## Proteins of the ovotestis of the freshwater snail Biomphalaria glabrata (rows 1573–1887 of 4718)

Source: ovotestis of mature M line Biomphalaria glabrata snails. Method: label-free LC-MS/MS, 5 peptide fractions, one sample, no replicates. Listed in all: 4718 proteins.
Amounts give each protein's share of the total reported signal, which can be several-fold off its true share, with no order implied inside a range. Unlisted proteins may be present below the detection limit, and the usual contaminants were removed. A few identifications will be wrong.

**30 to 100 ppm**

| id | accession | description |
| --- | --- | --- |
| 106050209 | A0A2C9L5U2 | Enolase-phosphatase E1 |
| 106050287 | A0A2C9L8E1 | Uncharacterized protein |
| 106050327 | A0A2C9K410 | Sorting nexin |
| 106050469 | A0A2C9KU51 | Alpha/beta hydrolase fold-3 domain-containing protein |
| 106050688 | A0A2C9LFE7 | Uncharacterized protein |
| 106050769 | A0A2C9KE26 | Acyl-coenzyme A thioesterase 9, mitochondrial-like |
| 106050800 | A0A2C9KI69 | Peptidylprolyl isomerase |
| 106051062 | A0A2C9K4M4 | Sec1 family domain-containing protein 1-like |
| 106051272 | A0A2C9M8L0 | DUF7789 domain-containing protein |
| 106051337 | A0A182YTU7 | Glutaredoxin domain-containing protein |
| 106051374 | A0A2C9JFR2 | AIG1-type G domain-containing protein |
| 106051383 | A0A2C9LH84 | Eukaryotic translation initiation factor 2A |
| 106051398 | A0A2C9K4W5 | Aamy domain-containing protein |
| 106051816 | A0A2C9LYD0 | Signal recognition particle subunit SRP72 |
| 106051882 | A0A2C9K917 | GOLD domain-containing protein |
| 106051924 | A0A2C9K5B3 | Phosphorylase b kinase regulatory subunit |
| 106051956 | A0A2C9K5A5 | PHB domain-containing protein |
| 106052100 | A0A2C9KXX8 | Uncharacterized protein |
| 106052115 | A0A2C9K5F3 | NTP_transferase domain-containing protein |
| 106052124 | A0A2C9K5G8 | IBB domain-containing protein |
| 106052173 | A0A2C9LID4 | RIIa domain-containing protein |
| 106052175 | A0A2C9KI42 | WD_REPEATS_REGION domain-containing protein |
| 106052270 | A0A2C9L1C7 | Ubiquitin-fold modifier 1 |
| 106052676 | A0A2C9KE10 | MRH domain-containing protein |
| 106052826 | A0A2C9K671 | Golgi phosphoprotein 3-like |
| 106052828 | A0A2C9M6Y6 | Cilia- and flagella-associated protein 161-like |
| 106053116 | A0A2C9K6D5 | Arginine kinase |
| 106053121 | A0A2C9KWF3 | Complex I-9kD |
| 106053277 | A0A2C9K6Q4 | EF-hand domain-containing protein |
| 106053302 | A0A2C9K6M1 | BAT2_N domain-containing protein |
| 106053416 | A0A2C9KGL5 | Uncharacterized protein |
| 106053446 | A0A2C9K9I2 | Fibronectin type-III domain-containing protein |
| 106053570 | A0A2C9K6U0 | Neo-calmodulin-like |
| 106053573 | A0A2C9K6T3 | CMD domain-containing protein |
| 106053616 | A0A2C9KLH5 | Dystroglycan |
| 106053773 | A0A2C9KY31 | HYR domain-containing protein |
| 106053790 | A0A2C9JFS8 | BTB domain-containing protein |
| 106053796 | A0A2C9L8N6 | Kynurenine formamidase-like |
| 106053809 | A0A2C9K705 | Uncharacterized protein |
| 106053832 | A0A2C9K713 | Ubiquilin |
| 106054389 | A0A2C9KBZ0 | Kinesin-like protein |
| 106054426 | A0A2C9KD41 | MAM domain-containing protein |
| 106054433 | A0A2C9JDQ7 | ADP-ribosylation factor-like protein 1 |
| 106054455 | A0A182YU26 | Dual oxidase maturation factor 1 |
| 106054482 | A0A2C9KHQ8 | Uncharacterized protein |
| 106054530 | A0A2C9JDT5 | GPI-anchor transamidase |
| 106054537 | A0A2C9KS05 | 1-acyl-sn-glycerol-3-phosphate acyltransferase |
| 106054563 | A0A2C9L738 | Uncharacterized protein LOC106054563 |
| 106054686 | A0A2C9JE52 | AMP deaminase |
| 106055005 | A0A2C9KH22 | N-acetyltransferase domain-containing protein |
| 106055051 | A0A2C9LXB9 | EGF-like domain-containing protein |
| 106055221 | A0A2C9KUV4 | Uncharacterized protein |
| 106055283 | A0A2C9LH32 | Protein amalgam-like |
| 106055284 | A0A2C9M780 | Lachesin-like |
| 106055349 | A0A2C9JEP8 | Calmodulin |
| 106055568 | A0A2C9JF02 | Small ribosomal subunit protein eS8 |
| 106055677 | A0A2C9JF73 | EF-hand domain-containing family member C2 |
| 106055802 | A0A2C9JF95 | Ligase_CoA domain-containing protein |
| 106055854 | A0A2C9JGA8 | Actin-related protein 2/3 complex subunit 3 |
| 106055859 | A0A2C9JGC7 | Ribosome maturation protein SBDS |
| 106055969 | A0A2C9KYS2 | Lipocln_cytosolic_FA-bd_dom domain-containing protein |
| 106056185 | A0A2C9JGS4 | Developmentally-regulated GTP-binding protein 1 |
| 106056258 | A0A2C9JFL3 | Adenylosuccinate lyase |
| 106056283 | A0A2C9JGX2 | Pribosyltran_N domain-containing protein |
| 106056441 | A0A2C9JI52 | GMC_OxRdtase_N domain-containing protein |
| 106056652 | A0A2C9JII1 | CBM2 domain-containing protein |
| 106056707 | A0A2C9KGF7 | RBD domain-containing protein |
| 106056715 | A0A2C9L1I5 | Phenazine biosynthesis-like domain-containing protein |
| 106056888 | A0A2C9K7F2 | Uncharacterized protein |
| 106056917 | A0A2C9JJD5 | small monomeric GTPase |
| 106056924 | A0A2C9M5Y2 | ATG_C domain-containing protein |
| 106056934 | A0A2C9LZ93 | Str_synth domain-containing protein |
| 106057070 | A0A2C9LHP8 | Poly [ADP-ribose] polymerase |
| 106057086 | A0A2C9M4Y6 | Uncharacterized protein |
| 106057088 | A0A2C9KY92 | Uncharacterized protein |
| 106057300 | A0A2C9JDH2 | Pirin |
| 106057372 | A0A2C9JGR2 | Folate_rec domain-containing protein |
| 106057517 | A0A2C9JK64 | Aminotran_1_2 domain-containing protein |
| 106057737 | A0A2C9KFC3 | Proliferating cell nuclear antigen |
| 106057879 | A0A2C9LLQ5 | PfkB domain-containing protein |
| 106058009 | A0A2C9JKQ2 | RNA-splicing ligase RtcB homolog |
| 106058244 | A0A2C9MAM2 | VWFA domain-containing protein |
| 106058245 | A0A2C9L4C3 | Arginine--tRNA ligase |
| 106058410 | A0A2C9JL17 | Uncharacterized protein |
| 106058944 | A0A2C9KVW4 | F5/8 type C domain-containing protein |
| 106059244 | A0A2C9JLQ3 | Gluconolactonase |
| 106059320 | A0A2C9LI75 | Uncharacterized protein |
| 106059383 | A0A2C9M8T1 | TROVE domain-containing protein |
| 106059384 | A0A2C9LS84 | V-type proton ATPase subunit G |
| 106059402 | A0A2C9JLV1 | Fibrinogen C-terminal domain-containing protein |
| 106060043 | A0A2C9JMF0 | RNA-binding protein 8A |
| 106060092 | A0A2C9LGR2 | ADP-ribosylhydrolase ARH3 |
| 106060111 | A0A2C9JMH6 | SUI1 domain-containing protein |
| 106060202 | A0A2C9LGA9 | Alpha-carbonic anhydrase domain-containing protein |
| 106060208 | A0A2C9JMK4 | Alpha-amylase |
| 106060232 | A0A2C9LNU4 | Cystatin |
| 106060263 | A0A2C9JHI8 | V-type proton ATPase 21 kDa proteolipid subunit c'' |
| 106060486 | A0A2C9LK64 | Protein NDRG3 |
| 106060510 | A0A2C9JMX3 | NADH dehydrogenase [ubiquinone] 1 alpha subcomplex subunit 12 |
| 106060690 | A0A2C9LMV6 | FAS1 domain-containing protein |
| 106060766 | A0A2C9JHN0 | Tektin |
| 106060912 | A0A2C9JNA9 | Uncharacterized protein |
| 106060959 | A0A2C9KKD1 | SH2 domain-containing protein |
| 106061116 | A0A2C9JND9 | F-box domain-containing protein |
| 106061269 | A0A2C9JI09 | Superkiller viralicidic activity 2-like 2 |
| 106061361 | A0A2C9L544 | Indoleamine 2,3-dioxygenase |
| 106061648 | A0A2C9LYK4 | UspA domain-containing protein |
| 106061655 | A0A2C9JNW1 | phytanoyl-CoA dioxygenase |
| 106061658 | A0A2C9JNW2 | Beta-N-acetylhexosaminidase |
| 106061767 | A0A2C9JH46 | Histone deacetylase |
| 106062007 | A0A2C9LWM2 | DAO domain-containing protein |
| 106062023 | A0A2C9JPA7 | Alkaline phosphatase |
| 106062040 | A0A2C9L712 | Sialate O-acetylesterase domain-containing protein |
| 106062064 | A0A2C9JH94 | Kinesin-like protein |
| 106062665 | A0A2C9JPN6 | ANK_REP_REGION domain-containing protein |
| 106062755 | A0A2C9JPQ4 | N-acetyltransferase domain-containing protein |
| 106062847 | A0A2C9LN35 | Metaxin |
| 106063287 | A0A2C9JQ19 | Phosphoacetylglucosamine mutase |
| 106063424 | A0A2C9JQ77 | Coronin |
| 106063461 | A0A2C9JQ93 | nicotinamidase |
| 106063545 | A0A2C9KG08 | P-type domain-containing protein |
| 106063552 | A0A2C9JQA6 | Endoplasmic reticulum vesicle transporter C-terminal domain-containing protein |
| 106063695 | A0A2C9L8N2 | Ras-related protein Rab-10 |
| 106063740 | A0A2C9JQH7 | Fermitin family homolog 2-like |
| 106063840 | A0A2C9K901 | Constitutive coactivator of PPAR-gamma-like protein 1 homolog |
| 106063876 | A0A2C9JQN1 | Galactosylceramidase |
| 106064303 | A0A2C9KFP7 | WD_REPEATS_REGION domain-containing protein |
| 106064324 | A0A2C9LVC8 | Uncharacterized protein |
| 106064387 | A0A2C9JR22 | Formylglycinamide ribonucleotide amidotransferase |
| 106064418 | A0A2C9M256 | Glyco_18 domain-containing protein |
| 106064556 | A0A2C9JHC9 | EF-hand domain-containing protein |
| 106064677 | A0A2C9L7F9 | Uncharacterized protein |
| 106065207 | A0A2C9JRN6 | Lysine--tRNA ligase |
| 106065290 | A0A2C9K9J7 | WH1 domain-containing protein |
| 106065427 | A0A2C9KFL7 | Ig-like domain-containing protein |
| 106065633 | A0A2C9KAC2 | Lipase domain-containing protein |
| 106065665 | A0A2C9LHB9 | 28S ribosomal protein S27, mitochondrial |
| 106065788 | A0A2C9KD43 | Uncharacterized protein |
| 106065798 | A0A2C9JS59 | Cyclase |
| 106066792 | A0A2C9JSW6 | PHB domain-containing protein |
| 106067064 | A0A2C9JT30 | Protein kinase domain-containing protein |
| 106067140 | A0A2C9K7X2 | WD_REPEATS_REGION domain-containing protein |
| 106067150 | A0A2C9LZC7 | MR_MLE domain-containing protein |
| 106067187 | A0A182YTK8 | PDZ domain-containing protein |
| 106067282 | A0A2C9LG64 | Beta-lactamase domain-containing protein |
| 106067357 | A0A2C9M495 | Uncharacterized protein |
| 106068125 | A0A2C9M6T3 | Uncharacterized protein |
| 106068154 | A0A2C9M0P0 | Sulfotransfer_1 domain-containing protein |
| 106068419 | A0A2C9KW95 | Peroxisomal bifunctional enzyme |
| 106068538 | A0A2C9JU80 | Beta-N-acetylhexosaminidase |
| 106068551 | A0A2C9KR95 | Glucose-6-phosphate 1-epimerase |
| 106068571 | A0A2C9KBY6 | Intersectin-1 |
| 106068648 | A0A2C9M739 | Very-long-chain (3R)-3-hydroxyacyl-CoA dehydratase |
| 106068656 | A0A2C9LAT8 | Protein FAM98A |
| 106068791 | A0A2C9L081 | Elongation factor Ts, mitochondrial |
| 106068837 | A0A2C9KZ46 | Maestro heat-like repeat-containing protein family member 1 |
| 106068869 | A0A2C9JUJ8 | Protein-tyrosine-phosphatase |
| 106068950 | A0A2C9JUL7 | MHD domain-containing protein |
| 106069048 | A0A2C9M781 | Translation initiation factor eIF2B subunit delta |
| 106069102 | A0A2C9KYR8 | Uncharacterized protein |
| 106069359 | A0A2C9JV21 | small monomeric GTPase |
| 106069518 | A0A2C9JV63 | non-specific serine/threonine protein kinase |
| 106069703 | A0A2C9KAY5 | Nudix hydrolase domain-containing protein |
| 106069714 | A0A2C9JIN8 | Kinesin motor domain-containing protein |
| 106069831 | A0A2C9JVH7 | Pyruvate kinase |
| 106069934 | A0A2C9JG31 | Sex muscle abnormal protein 5-like |
| 106070065 | A0A2C9LHI9 | EF-hand domain-containing protein |
| 106070649 | A0A2C9KDG3 | Non-specific serine/threonine protein kinase |
| 106070676 | A0A2C9JWE2 | RING-type domain-containing protein |
| 106070739 | A0A2C9JWH5 | Queuosine salvage protein |
| 106070777 | A0A2C9KIG6 | Saposin B-type domain-containing protein |
| 106070833 | A0A2C9JWJ8 | Alternative oxidase |
| 106070979 | A0A2C9LI45 | Major vault protein |
| 106071036 | A0A2C9KEJ7 | RRM domain-containing protein |
| 106071093 | A0A2C9JWR9 | Uncharacterized protein |
| 106071125 | A0A2C9JG55 | Gelsolin-like domain-containing protein |
| 106071150 | A0A2C9KVE5 | Dynein axonemal assembly factor 5 TPR repeats domain-containing protein |
| 106071397 | A0A2C9LCM1 | Peptidylprolyl isomerase |
| 106071422 | A0A2C9LW01 | Endothelin-converting enzyme 1 |
| 106071456 | A0A2C9LM06 | Phosphatidylethanolamine-binding protein |
| 106071491 | A0A2C9KL07 | Aminotran_1_2 domain-containing protein |
| 106071539 | A0A2C9KTK2 | SHC-transforming protein 1-like |
| 106071806 | A0A2C9LNL7 | PC4 domain-containing protein |
| 106071822 | A0A2C9LXZ5 | Valyl-tRNA synthetase |
| 106071946 | A0A2C9JXG8 | Tetraspanin |
| 106072068 | A0A2C9KRV5 | EF-hand domain-containing protein |
| 106072135 | A0A2C9L2H6 | GST N-terminal domain-containing protein |
| 106072559 | A0A2C9MAC8 | Fumarylacetoacetase |
| 106072562 | A0A2C9JY18 | Sulfatase domain-containing protein |
| 106072575 | A0A2C9L821 | Polynucleotide phosphorylase 1 |
| 106072612 | A0A2C9JY35 | CTP_transf_like domain-containing protein |
| 106073241 | A0A2C9LZL6 | Peptidase M1 leukotriene A4 hydrolase/aminopeptidase C-terminal domain-containing protein |
| 106073313 | A0A2C9JBL5 | Poly [ADP-ribose] polymerase |
| 106073359 | A0A2C9JJW3 | Adipose-secreted signaling protein |
| 106073976 | A0A2C9JJN2 | Uncharacterized protein |
| 106074053 | A0A2C9JZG2 | Short/branched chain specific acyl-CoA dehydrogenase, mitochondrial |
| 106074174 | A0A2C9L9Y7 | Arpin |
| 106074227 | A0A2C9JZK8 | Protein tumorous imaginal discs, mitochondrial-like isoform X2 |
| 106074797 | A0A2C9K047 | Fructose-bisphosphatase |
| 106074861 | A0A2C9K087 | WASH complex subunit strumpellin |
| 106074869 | A0A2C9LN49 | Golgi apparatus protein 1 |
| 106074940 | A0A2C9K0B3 | HMG box domain-containing protein |
| 106074948 | A0A2C9KJ10 | Peptidase C45 hydrolase domain-containing protein |
| 106075002 | A0A2C9K0D8 | Pyrroline-5-carboxylate reductase |
| 106075189 | A0A2C9K0I0 | Adenosine deaminase |
| 106075390 | A0A2C9L5R2 | Protein transport protein Sec61 subunit beta |
| 106075645 | A0A2C9LMV3 | Uncharacterized protein |
| 106075755 | A0A2C9KW39 | Integrin beta |
| 106075827 | A0A2C9KPH5 | ANK_REP_REGION domain-containing protein |
| 106075843 | A0A2C9LZ46 | GH10 domain-containing protein |
| 106076059 | A0A2C9M4W0 | Macro domain-containing protein |
| 106076278 | A0A2C9LV53 | Fumarate hydratase |
| 106076406 | A0A2C9JG76 | GST C-terminal domain-containing protein |
| 106077446 | A0A2C9KVT9 | Calponin-homology (CH) domain-containing protein |
| 106077599 | A0A2C9K1E7 | TGS domain-containing protein |
| 106077872 | A0A2C9LN32 | ERAP1_C domain-containing protein |
| 106077922 | A0A2C9K1L4 | NudC domain-containing protein 1 |
| 106077993 | A0A2C9KC08 | Uncharacterized protein |
| 106078182 | A0A2C9LLS0 | Uncharacterized protein |
| 106078216 | A0A2C9KWC7 | CS domain-containing protein |
| 106078425 | A0A2C9K217 | Inositol oxygenase |
| 106078575 | A0A2C9M941 | Folate gamma-glutamyl hydrolase |
| 106078601 | A0A2C9K924 | Uncharacterized protein |
| 106078642 | A0A2C9KQ53 | Folate gamma-glutamyl hydrolase |
| 106078713 | A0A2C9K2E5 | Gamma-aminobutyric acid receptor-associated protein |
| 106078798 | A0A2C9LMC1 | J domain-containing protein |
| 106078895 | A0A2C9K2L7 | Transmembrane 9 superfamily member |
| 106078901 | A0A2C9K2N3 | FAS1 domain-containing protein |
| 106079120 | A0A2C9M3M6 | Synaptobrevin homolog YKT6-like isoform X2 |
| 106079300 | A0A2C9KBQ4 | Peptide-methionine (S)-S-oxide reductase |
| 106079550 | A0A2C9JCK8 | Mitochondrial import inner membrane translocase subunit TIM44 |
| 106079590 | A0A2C9K396 | Gamma-ECS |
| 106079749 | A0A2C9KQJ5 | UBX domain-containing protein |
| 106079917 | A0A2C9M4C3 | Methyltransferase domain-containing protein |
| A0A182YTN9 | A0A182YTN9 | Aerolysin-like C-terminal domain-containing protein |
| A0A182Z1X8 | A0A182Z1X8 | VWFA domain-containing protein |
| A0A2C9JBT4 | A0A2C9JBT4 | UBX domain-containing protein |
| A0A2C9JDF2 | A0A2C9JDF2 | RRM domain-containing protein |
| A0A2C9JEI5 | A0A2C9JEI5 | CN hydrolase domain-containing protein |
| A0A2C9JEY2 | A0A2C9JEY2 | 2-oxoisovalerate dehydrogenase subunit alpha |
| A0A2C9JFZ4 | A0A2C9JFZ4 | WD repeat domain phosphoinositide-interacting protein 2 |
| A0A2C9JIA6 | A0A2C9JIA6 | Plug_translocon domain-containing protein |
| A0A2C9JIP3 | A0A2C9JIP3 | Beta-N-acetylhexosaminidase |
| A0A2C9JIP6 | A0A2C9JIP6 | Translation initiation factor IF2/IF5 domain-containing protein |
| A0A2C9JIR0 | A0A2C9JIR0 | AP-1 complex subunit gamma |
| A0A2C9JIY0 | A0A2C9JIY0 | Alpha-actinin cytoskeletal isoform |
| A0A2C9JPK4 | A0A2C9JPK4 | MHD domain-containing protein |
| A0A2C9JPV8 | A0A2C9JPV8 | Methyltranfer_dom domain-containing protein |
| A0A2C9JQG2 | A0A2C9JQG2 | Protein Sur-8 homolog |
| A0A2C9JRF6 | A0A2C9JRF6 | Importin N-terminal domain-containing protein |
| A0A2C9JRZ0 | A0A2C9JRZ0 | Lipase |
| A0A2C9JSU0 | A0A2C9JSU0 | Lactamase_B domain-containing protein |
| A0A2C9JT93 | A0A2C9JT93 | Ectonucleotide pyrophosphatase/phosphodiesterase family member 5 |
| A0A2C9JTX7 | A0A2C9JTX7 | Cu2_monooxygen domain-containing protein |
| A0A2C9JU61 | A0A2C9JU61 | Methylenetetrahydrofolate reductase |
| A0A2C9JW32 | A0A2C9JW32 | Leucine zipper-EF-hand-containing transmembrane protein 1 |
| A0A2C9JWH6 | A0A2C9JWH6 | AMPKBI domain-containing protein |
| A0A2C9JWV3 | A0A2C9JWV3 | Protein mago nashi homolog 2 isoform X1 |
| A0A2C9JX17 | A0A2C9JX17 | Alpha-mannosidase |
| A0A2C9JYE8 | A0A2C9JYE8 | Leucine-rich repeat-containing protein 23-like isoform X2 |
| A0A2C9JZT7 | A0A2C9JZT7 | WD_REPEATS_REGION domain-containing protein |
| A0A2C9K0C6 | A0A2C9K0C6 | Clathrin light chain |
| A0A2C9K1B3 | A0A2C9K1B3 | PDZ domain-containing protein |
| A0A2C9K2M4 | A0A2C9K2M4 | DNA topoisomerase 2 |
| A0A2C9K3U7 | A0A2C9K3U7 | V-type proton ATPase subunit D |
| A0A2C9K4P7 | A0A2C9K4P7 | Glyoxylate reductase/hydroxypyruvate reductase |
| A0A2C9K4Y7 | A0A2C9K4Y7 | Oxysterol-binding protein |
| A0A2C9K5P9 | A0A2C9K5P9 | Lactamase_B domain-containing protein |
| A0A2C9K601 | A0A2C9K601 | alpha-1,2-Mannosidase |
| A0A2C9K7A9 | A0A2C9K7A9 | protein-tyrosine-phosphatase |
| A0A2C9K7P1 | A0A2C9K7P1 | YLP motif-containing protein 1 |
| A0A2C9K837 | A0A2C9K837 | Calponin-homology (CH) domain-containing protein |
| A0A2C9K852 | A0A2C9K852 | Phosphatidylinositol 4-kinase type 2 |
| A0A2C9K930 | A0A2C9K930 | Carbonic anhydrase |
| A0A2C9KAX3 | A0A2C9KAX3 | ELAV-like protein 1 isoform X7 |
| A0A2C9KC51 | A0A2C9KC51 | RNA helicase |
| A0A2C9KE94 | A0A2C9KE94 | Presequence protease, mitochondrial |
| A0A2C9KEP3 | A0A2C9KEP3 | Endophilin-B1 |
| A0A2C9KFM2 | A0A2C9KFM2 | SSD domain-containing protein |
| A0A2C9KGB5 | A0A2C9KGB5 | TPR_REGION domain-containing protein |
| A0A2C9KID6 | A0A2C9KID6 | Post-proline cleaving enzyme |
| A0A2C9KJD0 | A0A2C9KJD0 | Uncharacterized protein |
| A0A2C9KL44 | A0A2C9KL44 | Tudor domain-containing protein 5 |
| A0A2C9KUA2 | A0A2C9KUA2 | WD_REPEATS_REGION domain-containing protein |
| A0A2C9KVJ4 | A0A2C9KVJ4 | Arf-GAP domain-containing protein |
| A0A2C9KX26 | A0A2C9KX26 | acid phosphatase |
| A0A2C9KXD0 | A0A2C9KXD0 | Membrane-associated protein Hem |
| A0A2C9KYF5 | A0A2C9KYF5 | Lysosome-associated membrane glycoprotein 5 |
| A0A2C9KYS5 | A0A2C9KYS5 | VWFA domain-containing protein |
| A0A2C9L083 | A0A2C9L083 | ADF-H domain-containing protein |
| A0A2C9L5V6 | A0A2C9L5V6 | 2-hydroxyacyl-CoA lyase 2 |
| A0A2C9L814 | A0A2C9L814 | NADH dehydrogenase [ubiquinone] 1 alpha subcomplex subunit 5 |
| A0A2C9LBP4 | A0A2C9LBP4 | PH domain-containing protein |
| A0A2C9LCL5 | A0A2C9LCL5 | PlsC domain-containing protein |
| A0A2C9LFT3 | A0A2C9LFT3 | Complement protein C3-2 |
| A0A2C9LGL5 | A0A2C9LGL5 | Uncharacterized protein |
| A0A2C9LHU1 | A0A2C9LHU1 | Peptidase M20 domain-containing protein 2 |
| A0A2C9LHV8 | A0A2C9LHV8 | AMP-binding domain-containing protein |
| A0A2C9LNT9 | A0A2C9LNT9 | Signal transducer and activator of transcription |
| A0A2C9LQ09 | A0A2C9LQ09 | Phosphodiesterase |
| A0A2C9LQ28 | A0A2C9LQ28 | Uncharacterized protein |
| A0A2C9LQR3 | A0A2C9LQR3 | Guanylate kinase |
| A0A2C9LS66 | A0A2C9LS66 | Rab-GAP TBC domain-containing protein |
| A0A2C9LSR8 | A0A2C9LSR8 | Cleavage and polyadenylation specificity factor subunit 6 |
| A0A2C9LVL8 | A0A2C9LVL8 | Spermatogenesis-associated serine-rich protein 2 |
| A0A2C9M2L0 | A0A2C9M2L0 | DNA-binding transcriptional regulator BolA-like |
| A0A2C9M3G5 | A0A2C9M3G5 | LsmAD domain-containing protein |
| A0A2C9M487 | A0A2C9M487 | Uncharacterized protein |
| A0A2C9M4T5 | A0A2C9M4T5 | Usp domain-containing protein |
| A0A2C9M4W1 | A0A2C9M4W1 | Heterochromatin protein 1-binding protein 3 |
| A0A2C9M9K3 | A0A2C9M9K3 | (3R)-3-hydroxyacyl-CoA dehydrogenase |
| FREPJ3 | A0A1S6XX95 | Fibrinogen-related protein J3 |
| LOC106072916 | E6Y9P6 | Cdc24-like protein |
| Q8ITG9 | Q8ITG9 | High mobility group protein 1 |
| SRP54 | A0A2C9JEW9 | Signal recognition particle 54 kDa protein |